== UBA3 (NEDD8-activating enzyme E1 catalytic subunit) in Sus scrofa ==

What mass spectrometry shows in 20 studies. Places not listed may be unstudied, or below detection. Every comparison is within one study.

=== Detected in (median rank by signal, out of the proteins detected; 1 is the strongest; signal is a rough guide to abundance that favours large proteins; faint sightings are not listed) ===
pituitary gland  no. 960 of 6400 (1 study)
peripheral blood mononuclear cells  no. 710 of 2800 (1 study)
left atrium  no. 1100 of 5200 (1 study)
right atrium  no. 1300 of 5200 (1 study)
pancreatic ductal organoids  no. 1900 of 8300 (1 study)
left ventricle  no. 1400 of 5000 (1 study)
right ventricle  no. 1500 of 5000 (1 study)
longissimus dorsi muscle  no. 1600 of 5100 (1 study)
artery  no. 1100 of 2100 (1 study)
cerebral cortex  no. 1600 of 4600 (1 study)
caudate nucleus  no. 1800 of 5100 (1 study)
pancreas  no. 2100 of 6500 (2 studies, 1500 to 2700)
granulosa cells  no. 1700 of 4300 (1 study)
heart left ventricle  no. 1800 of 3500 (1 study)
endometrium  no. 2200 of 5100 (1 study)
IPEC-J2 cells (Sus scrofa with Salmonella enterica)  no. 1400 of 2100 (1 study)
skeletal muscle  no. 1700 of 3000 (1 study)
lung  no. 2800 of 6100 (1 study)
kidney  no. 2100 of 3300 (1 study)
lung lower lobe  no. 2200 of 3200 (1 study)
lung  no. 2600 of 4600 (1 study)
liver  no. 3000 of 5600 (1 study)
anterior pituitary cells  no. 3600 of 6400 (1 study)

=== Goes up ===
6 months vs 0 months old, large-body Lijiang pigs — longissimus dorsi muscle of large-body Lijiang pigs — 1.9× (n=3)
6 months vs 0 months old, small-body Lijiang pigs — longissimus dorsi muscle of small-body Lijiang pigs — 1.9× (n=3)